Mtco1 Cytochrome c oxidase subunit 1, Mus musculus

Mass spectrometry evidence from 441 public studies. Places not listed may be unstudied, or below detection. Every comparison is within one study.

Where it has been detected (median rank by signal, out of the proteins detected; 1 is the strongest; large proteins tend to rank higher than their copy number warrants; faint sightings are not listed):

- intestinal juice	rank 49 of 360 (1 study)
- adipose tissue	rank 240 of 6500 (1 study)
- brown adipose tissue	rank 260 of 4500 (8 studies, middle half 190 to 440)
- dentate gyrus	rank 300 of 4700 (1 study)
- cardiomyocytes	rank 170 of 1600 (4 studies, 140 to 3100)
- heart	rank 330 of 4200 (25 studies, middle half 220 to 730)
- skeletal muscle fibers	rank 200 of 1500 (3 studies, 62 to 340)
- quadriceps muscle	rank 350 of 4200 (2 studies, 120 to 580)
- primary neurons	rank 550 of 9200 (1 study)
- hypothalamus	rank 470 of 6000 (7 studies, 100 to 820)
- bone marrow inflammatory monocytes	rank 500 of 6700 (1 study)
- brainstem	rank 440 of 5000 (2 studies, 370 to 500)
- calvarial osteoblasts	rank 440 of 4800 (1 study)
- tibialis anterior muscle	rank 340 of 2500 (2 studies, 170 to 510)
- skeletal muscle	rank 430 of 3600 (11 studies, middle half 340 to 760)
- gastrocnemius muscle	rank 450 of 3800 (4 studies, 130 to 760)
- kidney cortex	rank 310 of 1700 (1 study)
- triceps brachii muscle	rank 340 of 2000 (1 study)
- soleus muscle	rank 560 of 4800 (5 studies, 280 to 1800)
- heart infarct border zone	rank 440 of 2900 (1 study)
- intestinal epithelial cells	rank 720 of 7300 (1 study)
- heart left ventricle	rank 370 of 1900 (4 studies, 290 to 2600)
- sperm	rank 580 of 3800 (2 studies, 440 to 720)
- cerebellum	rank 740 of 6000 (5 studies, 570 to 3800)
- superior mesenteric artery	rank 470 of 2400 (1 study)
- medial prefrontal cortex	rank 470 of 2400 (1 study)
- IMG microglial cells	rank 890 of 7700 (2 studies, 610 to 1200)
- brain endothelial cells	rank 790 of 5500 (3 studies, 560 to 1300)
- cerebral cortex	rank 720 of 4500 (9 studies, middle half 510 to 1700)
- lymph node fibroblastic reticular cells	rank 570 of 2800 (1 study)
- left ventricle	rank 750 of 4600 (5 studies, 290 to 1400)
- ventral mesencephalon	rank 440 of 1500 (1 study)
- thalamus	rank 450 of 1500 (1 study)
- MII oocytes	rank 830 of 5200 (3 studies, 730 to 2200)
- mixed forebrain culture	rank 680 of 3300 (1 study)
- gastric epithelial cells	rank 790 of 4400 (1 study)
- right ventricle	rank 820 of 4600 (3 studies, 310 to 860)
- pancreatic islets	rank 1100 of 7200 (4 studies, 780 to 1600)
- caudate putamen	rank 490 of 1500 (1 study)
- thymus	rank 1100 of 7800 (3 studies, 570 to 2600)
- retina	rank 890 of 4600 (8 studies, middle half 630 to 1100)
- kidney	rank 940 of 5100 (21 studies, middle half 450 to 1700)
- hematopoietic progenitor cells	rank 1100 of 6600 (1 study)
- hippocampus	rank 850 of 4200 (26 studies, middle half 680 to 1800)
- lineage-negative bone marrow cells	rank 870 of 4000 (1 study)
- cardiac outflow tract	rank 1100 of 6200 (1 study)
- CD4+ T cells	rank 1300 of 7200 (4 studies, 830 to 5000)
- gonadal white adipocytes	rank 1400 of 7600 (1 study)
- brain	rank 1200 of 5400 (25 studies, middle half 800 to 1900)
- corpus callosum	rank 1200 of 5100 (2 studies, 540 to 1900)
- oocytes and preimplantation embryos	rank 860 of 2600 (1 study)
- medial forebrain bundle	rank 650 of 1500 (1 study)
- aorta	rank 1100 of 4400 (3 studies, 1100 to 2200)
- liver	rank 1200 of 5300 (48 studies, middle half 840 to 1800)
- stomach	rank 1500 of 7700 (3 studies, 1000 to 1600)
- diaphragm	rank 1400 of 6100 (1 study)
- pancreatic epithelial cells	rank 1300 of 5400 (1 study)
- splenic red pulp macrophages	rank 1500 of 6400 (1 study)
- hepatocytes	rank 1300 of 4900 (4 studies, 680 to 4900)
- intestine	rank 1600 of 7600 (3 studies, 880 to 1700)
- AML cells	rank 1400 of 5600 (1 study)
- glomeruli	rank 1900 of 9700 (1 study)
- 2-cell embryo	rank 900 of 2200 (1 study)
- osteoclasts	rank 1100 of 3400 (1 study)
- cortex	rank 1100 of 3400 (4 studies, 650 to 2400)
- bone marrow	rank 1500 of 6200 (3 studies, 380 to 2100)
- hippocampal graft (Homo sapiens with Mus musculus)	rank 1700 of 7600 (1 study)
- colon	rank 1200 of 3700 (8 studies, middle half 1100 to 1600)
- hippocampal neurons	rank 1700 of 7300 (2 studies, 640 to 2800)
- BV-2 cells	rank 1600 of 6200 (3 studies, 640 to 2100)
- cornea	rank 610 of 880 (1 study)
- spleen	rank 1800 of 7800 (8 studies, middle half 1500 to 2300)
- cultured microglia	rank 1700 of 7000 (1 study)
- striatum	rank 1700 of 6700 (4 studies, 620 to 5300)
- spinal cord	rank 1500 of 5300 (2 studies, 840 to 2200)
- 1-cell embryo	rank 1000 of 2500 (1 study)
- subcutaneous white adipose tissue	rank 1700 of 6100 (3 studies, 960 to 2100)
- intestinal organoids	rank 1500 of 4600 (3 studies, 1500 to 2200)
- round spermatids	rank 1700 of 6100 (2 studies, 460 to 3000)
- large intestine	rank 1900 of 7300 (1 study)
- thoracic aorta	rank 2000 of 7900 (1 study)
- cortico-hippocampal neurons	rank 1400 of 3800 (1 study)
- 8-cell embryo	rank 1500 of 3900 (2 studies, 1400 to 1500)
- proximal colon	rank 1800 of 5900 (1 study)
- Neuro-2a cells	rank 1600 of 4400 (2 studies, 820 to 2400)
- Ba/F3 cells	rank 1700 of 4900 (3 studies, 1100 to 1800)
- ovary	rank 2000 of 6900 (2 studies, 1900 to 2100)
- late 1-cell embryo	rank 1800 of 5200 (2 studies, 1500 to 2100)
- peritoneal macrophages	rank 2000 of 6800 (1 study)
- T-cell blasts	rank 1600 of 4100 (1 study)
- T cells	rank 2000 of 6100 (1 study)
- Hoxb8 progenitor cells	rank 1800 of 4800 (1 study)
- pancreas	rank 2200 of 7400 (2 studies, 1400 to 3000)
- hippocampal slice culture	rank 1100 of 1800 (1 study)
- bone marrow-derived macrophages	rank 2000 of 6200 (3 studies, 1400 to 3200)
- full-grown oocytes	rank 1600 of 3800 (2 studies, 1300 to 1800)
- spinal cord macrophages	rank 2400 of 8400 (1 study)
- MutuDC cells	rank 2100 of 6400 (1 study)
- testis	rank 2200 of 7200 (5 studies, 1400 to 6800)
- blastocyst	rank 1900 of 5100 (2 studies, 1700 to 2100)
- 4-cell embryo	rank 1600 of 3600 (2 studies, 990 to 2200)
- Hoxb8-derived neutrophils	rank 1700 of 3900 (1 study)
- colon epithelial cells	rank 2100 of 5800 (4 studies, 670 to 3000)
- pericytes	rank 1900 of 5000 (1 study)
- late 2-cell embryo	rank 2000 of 5200 (2 studies, 1100 to 2900)
- hippocampal CA pyramidal cell layer	rank 1700 of 3800 (1 study)
- primary myoblasts	rank 1800 of 4100 (1 study)
- embryonic cerebral cortex	rank 2200 of 6200 (2 studies, 1300 to 3100)
- cecum	rank 1800 of 4200 (1 study)
- CLU177 cells	rank 1800 of 4100 (1 study)
- gonadal adipose tissue	rank 2300 of 6400 (1 study)
- neuroblastoma tumor	rank 2700 of 8200 (2 studies, 2300 to 3000)
- neural retina	rank 2400 of 6200 (2 studies, 1600 to 3100)
- lung	rank 2400 of 6200 (8 studies, middle half 1400 to 3700)
- embryonic fibroblasts	rank 2400 of 6500 (11 studies, middle half 1800 to 3200)
- sciatic nerve	rank 2300 of 5800 (2 studies, 1900 to 2700)
- GT1-7 cells	rank 1900 of 4200 (1 study)
- cortical neurons	rank 2300 of 5500 (3 studies, 1500 to 3400)
- lung tumor	rank 2300 of 5500 (1 study)
- distal colon	rank 2400 of 6000 (1 study)
- Th2 cells	rank 2700 of 7200 (2 studies, 2000 to 3500)
- dorsal root ganglion	rank 2900 of 7900 (3 studies, 760 to 3700)
- primary hepatocytes	rank 2300 of 4900 (2 studies, 2300 to 2400)
- gastruloids	rank 2400 of 5000 (1 study)
- cortical cultures	rank 2200 of 4200 (1 study)
- LM3 cells	rank 2600 of 5800 (1 study)
- bone marrow neutrophils	rank 2200 of 4100 (2 studies, 1900 to 2400)
- naive CD4+ T cells	rank 1900 of 3100 (1 study)
- glomerulus	rank 2200 of 4000 (3 studies, 1700 to 2800)
- tendon	rank 2100 of 3600 (1 study)
- mini-oocytes	rank 2700 of 6000 (1 study)
- cortical cultures (Mus musculus with Human alphaherpesvirus 1)	rank 2200 of 4100 (1 study)
- CD8+ T cells	rank 2900 of 6900 (6 studies, 740 to 4700)
- olfactory bulb	rank 1900 of 2800 (1 study)
- embryonic stem cells	rank 2800 of 6100 (8 studies, middle half 1700 to 3500)
- pancreatic cancer cells	rank 3000 of 7100 (1 study)
- RAW264.7 cells	rank 2600 of 5100 (2 studies, 2300 to 2900)
- microglia	rank 2900 of 6000 (7 studies, 1000 to 3600)
- head	rank 2900 of 5800 (1 study)
- small intestine	rank 3200 of 6900 (1 study)
- podocytes	rank 2300 of 3500 (1 study)
- activated B cells	rank 3400 of 7800 (2 studies, 3100 to 3800)
- NIH-3T3 cells	rank 2500 of 4300 (1 study)
- bEnd.3 cells	rank 2800 of 5300 (2 studies, 2000 to 3700)
- MIN6 cells	rank 3000 of 5600 (2 studies, 670 to 5300)
- tenocytes	rank 3200 of 6200 (1 study)
- lung neutrophils	rank 2600 of 4200 (1 study)
- hepatoma cells	rank 3800 of 8600 (1 study)
- glomerular endothelial cells	rank 2600 of 4000 (1 study)
- colon epithelium (Mus musculus with Citrobacter rodentium)	rank 3300 of 6300 (1 study)
- reprogrammed hepatocytes	rank 2600 of 3800 (1 study)
- immortalized macrophages	rank 3000 of 4900 (1 study)
- spleen B cells	rank 3300 of 5900 (2 studies, 2700 to 3800)
- muscle stem cells	rank 3300 of 5900 (2 studies, 1900 to 4700)
- alveolar macrophages	rank 2800 of 4000 (1 study)
- subcutaneous adipose tissue	rank 4100 of 8700 (1 study)
- astrocytes	rank 3500 of 6100 (1 study)
- kidney tubules	rank 3600 of 6600 (1 study)
- spermatogonia	rank 3900 of 7300 (1 study)
- ileum	rank 3500 of 6100 (1 study)
- visceral adipose tissue	rank 4400 of 8700 (1 study)
- prefrontal cortex	rank 3800 of 6400 (1 study)
- cytotoxic T cells	rank 4200 of 6800 (3 studies, 4000 to 4400)
- forebrain	rank 4500 of 7600 (1 study)
- spermatocytes	rank 4600 of 7000 (1 study)
- blood progenitor cells	rank 5200 of 8300 (1 study)
- Hepa 1-6 cells	rank 5000 of 7800 (1 study)
- kidney glomerulus	rank 5300 of 8800 (1 study)
- spinal cord stem cell cultures	rank 5400 of 7700 (1 study)

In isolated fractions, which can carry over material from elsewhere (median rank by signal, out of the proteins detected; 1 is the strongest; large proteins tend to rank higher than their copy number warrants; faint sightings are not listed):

- testis, extracellular vesicles	rank 22 of 500 (1 study)
- heart, membranes	rank 110 of 2700 (1 study)
- brown adipocytes, mitochondria	rank 180 of 3200 (1 study)
- cerebral cortex, synaptosomes	rank 320 of 8100 (1 study)
- liver, membranes	rank 150 of 1600 (1 study)
- heart, mitochondria	rank 190 of 1300 (8 studies, middle half 150 to 310)
- skeletal muscle, mitochondria	rank 190 of 1000 (1 study)
- synaptosomes	rank 330 of 3000 (1 study)
- kidney, mitochondria	rank 260 of 1600 (1 study)
- brain and spinal cord, myelin	rank 440 of 4400 (1 study)
- small intestinal epithelial cells, membranes	rank 520 of 6400 (1 study)
- brown adipose tissue, mitochondria	rank 210 of 1000 (3 studies, 200 to 630)
- brain, extracellular vesicles	rank 240 of 1300 (1 study)
- brain, mitochondria	rank 350 of 2500 (2 studies, 260 to 440)
- heart, integral membranes	rank 270 of 1100 (1 study)
- liver, mitochondria	rank 350 of 1600 (3 studies, 330 to 780)
- cerebral cortex, synaptoneurosomes	rank 420 of 2300 (1 study)
- brain, myelin	rank 290 of 1100 (2 studies, 140 to 440)
- skeletal muscle, integral membranes	rank 310 of 1100 (1 study)
- kidney, integral membranes	rank 420 of 1700 (1 study)
- mesothelial cells, membranes	rank 780 of 6000 (1 study)
- spleen, integral membranes	rank 510 of 2200 (1 study)
- liver, cytoplasm	rank 910 of 6600 (1 study)
- retina, membranes	rank 800 of 4200 (1 study)
- cortical neuron soma, soma	rank 980 of 5800 (1 study)
- hippocampus, P2 membrane fraction	rank 690 of 2900 (1 study)
- cerebral cortex, cytosol	rank 1200 of 8200 (1 study)
- striatum, synaptic membranes	rank 660 of 2400 (1 study)
- retina photoreceptor segments, photoreceptor segments	rank 830 of 3000 (1 study)
- striatum, synaptosomes	rank 1500 of 7800 (1 study)
- spinal cord, insoluble fraction	rank 1100 of 3800 (1 study)
- embryonic stem cells, nucleus	rank 1700 of 6700 (1 study)
- bone marrow, membranes	rank 2000 of 8900 (1 study)
- kidney, nuclear extract	rank 2100 of 7200 (1 study)

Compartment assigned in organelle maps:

- mitochondrion	cortical neurons, liver, E14TG2a cells

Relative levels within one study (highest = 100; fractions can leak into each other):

- kidney 100, thymus 21, spleen 17, lung 7
- BV-2 cells 100, cultured microglia 25, microglia 16
- heart 100, brain 78, skeletal muscle 43, stomach 33, down to lung 2
- dorsal spinal cord 100, dorsal root ganglion 55
- fractions of neural stem cells: whole 100, nucleus 68, cytosol 32
- fractions of 4T1 cells: motile vesicles 100, blebbisomes 52, 2800 g pellet 36, large extracellular vesicles 9

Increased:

- LPS + IL-4 stimulation vs naive [primary B cells from mouse lymph nodes, activated in culture]: 6.8x (n=3)
- MYCi361 vs untreated, both activated [primary B cells from mouse lymph nodes]: 2.1x (n=3)
- anti-CD40 (40 h) vs naive [B cells purified from lymph nodes of adult C57BL/6 mice]: 1.8x (n=3)
- cold (6 °C) for 24 h vs thermoneutrality (30 °C) [crude mitochondrial fraction from brown adipose tissue of adult mice]: quantified only in cold 24 h (n=3)
- cold (6 °C) for 3 days vs thermoneutrality (30 °C) [crude mitochondrial fraction from brown adipose tissue of adult mice]: quantified only in cold 3 d (n=3)
- cold (6 °C) for 7 days vs thermoneutrality (30 °C) [crude mitochondrial fraction from brown adipose tissue of adult mice]: quantified only in cold 7 d (n=3)
- CD3/CD28 activation for 24 h vs non-stimulated, empty vector [primary CD4+ T cells from mice transduced with an empty vector]: 1.7x (n=4)
- CD3/CD28 activation for 48 h vs non-stimulated, empty vector [primary CD4+ T cells from mice transduced with an empty vector]: 1.7x (n=4)
- Beng50 vs untreated, wild-type cells [cultured mouse cells with wild-type ZNG1]: 1.5x (n=4)
- ZNG1 mutant vs wild type, both with Beng50 [cultured mouse cells with mutant ZNG1 vs cultured mouse cells with wild-type ZNG1]: 1.7x (n=4)
- CYLD-deficient vs wild-type, day 3 of reprogramming [mouse embryonic fibroblasts and early iPSC colonies during reprogramming with Yamanaka factors]: 3.4x (n=3)
- 96 h vs 0 h [mouse embryonic stem cell-derived gastruloids]: 2.7x (n=3)
- 120 h vs 0 h [mouse embryonic stem cell-derived gastruloids]: 2.4x (n=3)
- 4 weeks vs 1 week of age [kidney of C57BL/6J mice]: 2.6x (n=10)
- NPLC0393 vs no NPLC0393, both with CCl4 [liver of male C57BL/6 mice]: 2.4x (n=3)
- IgE, IL-4 and IL-33 vs untreated [cultured primary mouse mast cells]: 1.8x (n=4)
- Ndufs4 knockout vs non-targeting control [allograft tumors of mouse melanoma cells grown in C57BL/6 mice]: 1.8x (n=4)
- beta-cell Vps41 knockout vs floxed control [pancreatic islets of female mice]: 1.6x (n=3)
- round spermatids vs late diplotene spermatocytes [sorted male germ cells from mouse testis]: 1.6x (n=3)
- early pachytene vs zygotene spermatocytes [sorted male germ cells from mouse testis]: 1.7x (n=3)
- cold (5 °C) vs thermoneutral (30 °C), 3 weeks [subcutaneous white adipose tissue of male C57BL/6J mice]: 3x (n=5)

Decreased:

- Myc knockout vs control [splenic follicular B cells from mice, sorted and activated in culture with anti-IgM and IL-4 for 24 h]: 2.3x (n=3)
- activated vs naive [primary B cells from mouse lymph nodes]: 2.3x (n=3)
- germline Ucp1 knockout vs wild type [brown adipose tissue of adult mice]: 1.7x (n=8)
- CD3/CD28 stimulation for 48 h vs not stimulated, Foxk1 knockout [CD8+ T cells from wild-type mice]: 1.7x (n=4)
- Usp30 knockout vs wild type, IL-2 maintained [in vitro activated cytotoxic T lymphocytes from mouse, maintained in IL-2]: 2.6x (n=4)
- Usp30 knockout vs wild type, both restimulated with anti-CD3 for 4.5 h [in vitro activated cytotoxic T lymphocytes from mouse, maintained in IL-2]: 6.5x (n=4)
- Usp30 knockout vs wild type, both restimulated with anti-CD3 for 4.5 h plus cycloheximide [in vitro activated cytotoxic T lymphocytes from mouse, maintained in IL-2]: 6x (n=4)
- day 3 vs day 0 of reprogramming, wild-type [mouse embryonic fibroblasts and early iPSC colonies during reprogramming with Yamanaka factors]: 5.3x (n=3)
- day 3 vs day 0 of reprogramming, CYLD-deficient [mouse embryonic fibroblasts and early iPSC colonies during reprogramming with Yamanaka factors]: 1.5x (n=3)
- medium from Atg7 knockout adipocytes vs medium from wild type adipocytes, both on high-fat diet [medium conditioned for 24 h by gonadal white adipose tissue adipocytes from high-fat-diet-fed mice]: 2.1x (n=4)
- heterozygous Chchd10 mutant knock-in vs wild type [heart tissue of mice]: 2.5x (n=4)
- Lrpprc knockout vs control [Percoll-purified mitochondria from hearts of mice]: 11x (n=3)
- Lrpprc knockout vs control at 7 weeks of age [Percoll-purified mitochondria from hearts of mice]: 2.7x (n=4)
- Barth syndrome model vs wild type, both given solvent [heart tissue of mice]: 2.5x (n=3)
- AAV wild-type Rbm20 vs PBS, in wild-type mice [hearts of mice]: 1.6x (n=4)
- Rbm20-R636Q homozygous (DCM) vs wild type, both given PBS [hearts of mice]: 1.7x (n=4)
- LPS (24 h) vs untreated [immortalized mouse macrophages (wild type)]: 1.7x (n=3)
- LPS (24 h) vs untreated, in MARCKS knockout cells [immortalized mouse macrophages with CRISPR MARCKS knockout]: 1.6x (n=3)
- unilateral ureteral obstruction vs sham operation [kidney of adult mice]: 3.6x (n=5)
- late 1-cell embryos vs MII oocytes [late 1-cell embryos of B6D2F1 mice vs metaphase II oocytes of B6D2F1 mice]: 2.5x (n=2)
- high-fat diet, L-NAME and chronic hypoxia vs standard chow diet [left ventricle of adult mice]: 1.5x (n=5)
- CCl4 vs olive oil control [liver of male C57BL/6 mice]: 1.6x (n=3)
- IMT vs vehicle, both on a chow diet [liver tissue of adult male C57BL/6N mice on a chow diet]: 4.3x (n=3)
- IMT vs vehicle, both on a high-fat diet [liver tissue of adult male C57BL/6N mice on a high-fat diet]: 4.4x (n=3)
- IMT vs vehicle, both on a chow diet [ultrapure mitochondria isolated from liver of adult male C57BL/6N mice on a chow diet]: 3.6x (n=3)
- IMT vs vehicle, both on a high-fat diet [ultrapure mitochondria isolated from liver of adult male C57BL/6N mice on a high-fat diet]: 3.2x (n=3)
- hepatocyte Tsc1 knockout with RagA GTP vs wild type [livers of adult female mice after 24 h fasting]: 1.3x (n=4)
- advanced NASH (fibrotic) vs normal [liver of mice]: 1.6x (n=8)
- hepatocyte-specific Atg7 knockout vs control [cytoplasmic fraction of livers from 3-month-old C57BL/6 mice]: 1.7x
- Neisseria OMVs (50 µg/mL, 24 h) vs PBS [mouse macrophages in culture]: 1.6x (n=3)
- IgE and IL-4 vs untreated [cultured primary mouse mast cells]: 1.6x (n=4)
- 4F mini-oocytes (day 21) vs in vivo fully grown oocytes [oocyte-like cells (mini-oocytes) induced in culture from mouse embryonic stem cells vs fully grown oocytes collected from ovaries of mice]: 1.6x (n=3)
- Pkp2 conditional knockout vs control [right ventricle of mice]: 1.9x (n=5)
- imiquimod with vehicle gel vs vehicle gel only [back skin of adult mice]: 1.5x (n=6)
- Tmem232 knockout vs wild type [sperm from the cauda epididymis of 8-week-old male mice]: 1.7x (n=3)
- PolgA mtDNA mutator vs wild type, both sedentary [striatum of 30-week-old male mice]: 1.4x (n=4)
- glutamatergic neuron-specific Fbxo7 knockout vs wild type [synaptic membrane fraction from striatum of mice]: 3.4x (n=3)
- high-fat diet in low responders vs control diet [subcutaneous white adipose tissue of adult male C57BL/6 mice]: 3.1x (n=5)
- smooth muscle-specific LRP1 knockout vs wild type [superior mesenteric artery of 14-week-old mice]: 2.5x (n=4)

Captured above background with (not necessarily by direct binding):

- PSD95 intrabody-TurboID vs control TurboID, wild-type mice, 1 month [biotinylated proteins captured from hippocampal CA1 pyramidal neurons of mice]: 3.2x (n=4)
- SSBP1 antibody vs PABPC1 antibody [antibody-guided proximity-labeling pull-downs from mouse RAW264.7 macrophage cells]: 3.1x (n=3)

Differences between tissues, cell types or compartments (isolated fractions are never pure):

- MoVes vs large EVs [extracellular vesicles from mouse 4T1 breast cancer cells]: 8.9x higher (n=3)
- isolated brain endothelial cells vs full brain tissue [Mus musculus]: 3.7x lower (n=4)
- dorsal spinal cord vs dorsal root ganglia [Mus musculus]: 1.8x higher (n=6)
- BFP-positive vs reporter-negative cells [FACS-sorted cells from mouse embryonic stem cell-derived gastruloids]: 2.1x higher (n=3)
- GFP-positive vs reporter-negative cells [FACS-sorted cells from mouse embryonic stem cell-derived gastruloids]: 3.3x higher (n=3)
- RFP-positive vs reporter-negative cells [FACS-sorted cells from mouse embryonic stem cell-derived gastruloids]: 3x higher (n=3)
- kidney vs liver, ZT7 [Mus musculus nuclear extract]: 2x higher (n=3)
- kidney vs liver, ZT10 [Mus musculus nuclear extract]: 4.3x higher (n=3)
- lung vs kidney [Mus musculus]: 15x lower (n=3)
- lung vs liver, ZT10 [Mus musculus nuclear extract]: 4x lower (n=3)
- nucleus vs cytosol [mouse neural stem cells]: 2x higher (n=4)
- outer nuclear layer vs photoreceptor segments, in control mice [Mus musculus]: 9.5x lower (n=6)
- type IIb vs type I fibers [myosin-heavy-chain-immunolabeled, laser-microdissected skeletal muscle fibers from soleus and tibialis anterior of wild-type mice]: 4x lower (n=15)
- type IIx vs type IIb fibers [myosin-heavy-chain-immunolabeled, laser-microdissected skeletal muscle fibers from soleus and tibialis anterior of wild-type mice]: 4.6x higher (n=13)
- TIS vs parental cell lysate [Mus musculus T-cell blasts]: quantified only in CD8 T cells (n=3)
- CD8+ vs CD4+ T-cell blast lysate [Mus musculus T-cell blasts]: 1.7x lower (n=3)